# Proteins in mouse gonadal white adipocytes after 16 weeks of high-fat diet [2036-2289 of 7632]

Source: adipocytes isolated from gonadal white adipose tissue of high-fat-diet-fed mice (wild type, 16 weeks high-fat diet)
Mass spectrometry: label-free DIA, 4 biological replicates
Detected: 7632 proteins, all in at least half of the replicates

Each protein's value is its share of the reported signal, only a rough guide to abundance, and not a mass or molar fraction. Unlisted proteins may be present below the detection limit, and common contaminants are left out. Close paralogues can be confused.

Lypla2 [Q9WTL7] — 53 ppm
Aga [Q64191] — 53 ppm
Sec63 [Q8VHE0] — 53 ppm
Sdf2l1 [Q9ESP1] — 53 ppm
Itpa [Q9D892] — 53 ppm
Gsk3b [Q9WV60] — 53 ppm
Plscr3 [Q9JIZ9] — 53 ppm
Apbb1ip [Q8R5A3] — 53 ppm
Qars1 [Q8BML9] — 53 ppm
Cd34 [Q64314] — 53 ppm
Ckmt1 [P30275] — 53 ppm
Slc4a1 [P04919] — 53 ppm
Lrrc57 [Q9D1G5] — 53 ppm
Lpxn [Q99N69] — 53 ppm
Mfap2 [P55002] — 53 ppm
Hsd11b1 [P50172] — 53 ppm
Cbx1 [P83917] — 53 ppm
Art3 [Q8R2G4] — 53 ppm
Tsks [O54887] — 53 ppm
Ppid [Q9CR16] — 53 ppm
Arxes1 [C0HK79] — 53 ppm
Elp1 [Q7TT37] — 53 ppm
Noc2l [Q9WV70] — 53 ppm
Mtnd1 [P03888] — 53 ppm
Oplah [Q8K010] — 52 ppm
Gstt1 [Q64471] — 52 ppm
Fxr1 [Q61584] — 52 ppm
FAM120A [Q6A0A9] — 52 ppm
Ndrg1 [Q62433] — 52 ppm
Hdac1 [O09106] — 52 ppm
Ist1 [Q9CX00] — 52 ppm
Stx8 [O88983] — 52 ppm
Ptpn11 [P35235] — 52 ppm
Iqgap2 [Q3UQ44] — 52 ppm
Ap3m1 [Q9JKC8] — 52 ppm
Rangap1 [P46061] — 52 ppm
Pip4k2a [O70172] — 52 ppm
Smad2 [Q62432] — 52 ppm
Nudt21 [Q9CQF3] — 52 ppm
Wipf1 [Q8K1I7] — 52 ppm
Coq9 [Q8K1Z0] — 52 ppm
Rab9a [Q9R0M6] — 52 ppm
Phkb [Q7TSH2] — 52 ppm
Gc [P21614] — 52 ppm
Crtap [Q9CYD3] — 52 ppm
Csde1 [Q91W50] — 52 ppm
Smurf1 [Q9CUN6] — 51 ppm
Drap1 [Q9D6N5] — 51 ppm
Ddx39a [Q8VDW0] — 51 ppm
Ptk2b [Q9QVP9] — 51 ppm
Epb41l1 [Q9Z2H5] — 51 ppm
Ppm1g [Q61074] — 51 ppm
Herc4 [Q6PAV2] — 51 ppm
Nfu1 [Q9QZ23] — 51 ppm
Pxdn [Q3UQ28] — 51 ppm
Galk1 [Q9R0N0] — 51 ppm
Ifi204 [P0DOV2] — 51 ppm
Osbpl9 [A2A8Z1] — 51 ppm
Nherf1 [P70441] — 51 ppm
Fcgr2 [P08101] — 51 ppm
Pip5k1c [O70161] — 51 ppm
Nmt1 [O70310] — 51 ppm
Cyp20a1 [Q8BKE6] — 51 ppm
Ybx3 [Q9JKB3] — 51 ppm
Pfdn2 [O70591] — 51 ppm
Rab4a [P56371] — 51 ppm
Psmd10 [Q9Z2X2] — 51 ppm
F11r [O88792] — 51 ppm
Rnps1 [Q99M28] — 51 ppm
Rasip1 [Q3U0S6] — 51 ppm
Btnl9 [Q8BJE2] — 51 ppm
Cyp51a1 [Q8K0C4] — 51 ppm
Twf2 [Q9Z0P5] — 51 ppm
Ptpn1 [P35821] — 50 ppm
Zc3h15 [Q3TIV5] — 50 ppm
RTRAF [Q9CQE8] — 50 ppm
Tmem120b [Q3TA38] — 50 ppm
Tsn [Q62348] — 50 ppm
Pgp [Q8CHP8] — 50 ppm
Git2 [Q9JLQ2] — 50 ppm
Iscu [Q9D7P6] — 50 ppm
Kgd4 [Q9CQX8] — 50 ppm
Impdh2 [P24547] — 50 ppm
Cd74 [P04441] — 50 ppm
Ube2v1 [Q9CZY3] — 50 ppm
Srsf11 [E9Q6E5] — 50 ppm
Gpc4 [P51655] — 50 ppm
Znf207 [Q9JMD0] — 50 ppm
Prmt1 [Q9JIF0] — 50 ppm
Tmem19 [Q91W52] — 50 ppm
Add3 [Q9QYB5] — 50 ppm
Pcbd2 [Q9CZL5] — 50 ppm
Ppp1cb [P62141] — 50 ppm
Shtn1 [Q8K2Q9] — 50 ppm
Itpr1 [P11881] — 50 ppm
Mcfd2 [Q8K5B2] — 50 ppm
Ogn [Q62000] — 50 ppm
Vav1 [P27870] — 50 ppm
Slirp [Q9D8T7] — 50 ppm
Cacybp [Q9CXW3] — 50 ppm
Slc25a13 [Q9QXX4] — 50 ppm
Hnrnpr [Q8VHM5] — 50 ppm
Atp6ap1 [Q9R1Q9] — 50 ppm
Rbm8a [Q9CWZ3] — 50 ppm
Ddx21 [Q9JIK5] — 50 ppm
Palld [Q9ET54] — 50 ppm
Eftud2 [O08810] — 50 ppm
Cops3 [O88543] — 50 ppm
Gimap4 [Q99JY3] — 50 ppm
Pin4 [Q9CWW6] — 50 ppm
Eps15 [P42567] — 50 ppm
Cnpy3 [Q9DAU1] — 49 ppm
Ctps2 [P70303] — 49 ppm
Rraga [Q80X95] — 49 ppm
Ptgr3 [Q8BGC4] — 49 ppm
Lama5 [Q61001] — 49 ppm
Uchl3 [Q9JKB1] — 49 ppm
Nop56 [Q9D6Z1] — 49 ppm
Ssbp1 [Q9CYR0] — 49 ppm
Abcf1 [Q6P542] — 49 ppm
Paip1 [Q8VE62] — 49 ppm
Gmps [Q3THK7] — 49 ppm
Rab3a [P63011] — 49 ppm
Lin7c [O88952] — 49 ppm
Pdf [S4R2K0] — 49 ppm
Mat2b [Q99LB6] — 49 ppm
Tsg101 [Q61187] — 49 ppm
Tex264 [E9Q137] — 49 ppm
Gng7 [Q61016] — 49 ppm
Naalad2 [Q9CZR2] — 49 ppm
Srprb [P47758] — 49 ppm
Lclat1 [Q3UN02] — 49 ppm
Csnk2b [P67871] — 49 ppm
Casp8 [O89110] — 49 ppm
Cerk [Q8K4Q7] — 49 ppm
Ruvbl2 [Q9WTM5] — 49 ppm
Snrpa1 [P57784] — 49 ppm
Antxr2 [Q6DFX2] — 49 ppm
Pald1 [P70261] — 49 ppm
Golgb1 [E9QAH1] — 49 ppm
Bltp2 [Q5SYL3] — 49 ppm
Apeh [Q8R146] — 49 ppm
Snx6 [Q6P8X1] — 49 ppm
Snap29 [Q9ERB0] — 49 ppm
Ctbp1 [O88712] — 49 ppm
Afap1 [Q80YS6] — 49 ppm
Myh11 [O08638] — 49 ppm
Serpina3k [P07759] — 49 ppm
Eps8 [Q08509] — 48 ppm
Lama1 [P19137] — 48 ppm
Osbpl11 [Q8CI95] — 48 ppm
Flii [Q9JJ28] — 48 ppm
Itsn1 [Q9Z0R4] — 48 ppm
Nrdc [Q8BHG1] — 48 ppm
Cyth4 [Q80YW0] — 48 ppm
Prrc2a [Q7TSC1] — 48 ppm
Gfer [P56213] — 48 ppm
Chmp6 [P0C0A3] — 48 ppm
Nploc4 [P60670] — 48 ppm
Scamp2 [Q9ERN0] — 48 ppm
Psmb5 [O55234] — 48 ppm
Dctn4 [Q8CBY8] — 48 ppm
Gfus [P23591] — 48 ppm
Hspa1b [P17879] — 48 ppm
Gpsm3 [Q3U1Z5] — 48 ppm
Scamp4 [Q9JKV5] — 48 ppm
Rock2 [P70336] — 48 ppm
Hectd1 [Q69ZR2] — 48 ppm
Gorasp1 [Q91X51] — 48 ppm
Tmod2 [Q9JKK7] — 48 ppm
Luc7l3 [Q5SUF2] — 48 ppm
Aox1 [O54754] — 48 ppm
Hbb-y [P02104] — 48 ppm
Isca2 [Q9DCB8] — 48 ppm
Aaas [P58742] — 48 ppm
Prkaca [P05132] — 48 ppm
Asl [Q91YI0] — 48 ppm
Tcof1 [O08784] — 48 ppm
Cnn2 [Q08093] — 48 ppm
Pex19 [Q8VCI5] — 48 ppm
Pfdn1 [Q9CWM4] — 48 ppm
Psme3 [P61290] — 48 ppm
Pi4k2a [Q2TBE6] — 48 ppm
Tmlhe [Q91ZE0] — 47 ppm
Gpat4 [Q8K2C8] — 47 ppm
Ddx17 [Q501J6] — 47 ppm
Dennd4c [A6H8H2] — 47 ppm
Appl1 [Q8K3H0] — 47 ppm
Spcs3 [Q6ZWQ7] — 47 ppm
Ethe1 [Q9DCM0] — 47 ppm
Far1 [Q922J9] — 47 ppm
Serpinb6b [O08804] — 47 ppm
Bop1 [P97452] — 47 ppm
Eps15l1 [Q60902] — 47 ppm
Adsl [P54822] — 47 ppm
Lmf2 [Q8C3X8] — 47 ppm
Fam98b [Q80VD1] — 47 ppm
Lgals9 [O08573] — 47 ppm
Kank2 [Q8BX02] — 47 ppm
Dock9 [Q8BIK4] — 47 ppm
Ruvbl1 [P60122] — 47 ppm
Gcdh [Q60759] — 47 ppm
Ptpra [P18052] — 47 ppm
Fgb [Q8K0E8] — 47 ppm
Gbp2 [Q9Z0E6] — 47 ppm
Ptp4a1 [Q63739] — 47 ppm
Fkbp15 [Q6P9Q6] — 47 ppm
Cmpk2 [Q3U5Q7] — 47 ppm
Def6 [Q8C2K1] — 47 ppm
Fam234a [Q8C0Z1] — 47 ppm
Plxnb2 [B2RXS4] — 47 ppm
Rcn1 [Q05186] — 47 ppm
Ube3a [O08759] — 47 ppm
Hint3 [Q9CPS6] — 47 ppm
Ei24 [Q61070] — 46 ppm
Acin1 [Q9JIX8] — 46 ppm
Nucb2 [P81117] — 46 ppm
Bpgm [P15327] — 46 ppm
Aldh7a1 [Q9DBF1] — 46 ppm
Ap1g1 [P22892] — 46 ppm
Pex16 [Q91XC9] — 46 ppm
Hspa1l [P16627] — 46 ppm
Hbq1b [Q3U0A6] — 46 ppm
Cdk5rap3 [Q99LM2] — 46 ppm
Klc2 [O88448] — 46 ppm
Qpctl [Q8BH73] — 46 ppm
Cab39 [Q06138] — 46 ppm
Ckap5 [A2AGT5] — 46 ppm
Stim1 [P70302] — 46 ppm
Ppp3r1 [Q63810] — 46 ppm
Ptbp3 [Q8BHD7] — 46 ppm
Yap1 [P46938] — 46 ppm
Exoc2 [Q9D4H1] — 46 ppm
Gfm1 [Q8K0D5] — 46 ppm
Ddi2 [A2ADY9] — 46 ppm
Bag6 [Q9Z1R2] — 46 ppm
Jpt2 [Q6PGH2] — 46 ppm
Atg3 [Q9CPX6] — 46 ppm
Sspn [Q62147] — 46 ppm
Macf1 [Q9QXZ0] — 46 ppm
Ampd3 [O08739] — 45 ppm
Lzic [Q8K3C3] — 45 ppm
Gmpr2 [Q99L27] — 45 ppm
Agps [Q8C0I1] — 45 ppm
Ppp2cb [P62715] — 45 ppm
Pds5b [Q4VA53] — 45 ppm
Tdrd7 [Q8K1H1] — 45 ppm
Ncf4 [P97369] — 45 ppm
Dnajb4 [Q9D832] — 45 ppm
Galk2 [Q68FH4] — 45 ppm
Hycc1 [Q6P9N1] — 45 ppm
Larp4b [Q6A0A2] — 45 ppm
Trim14 [Q8BVW3] — 45 ppm
Tom1 [O88746] — 45 ppm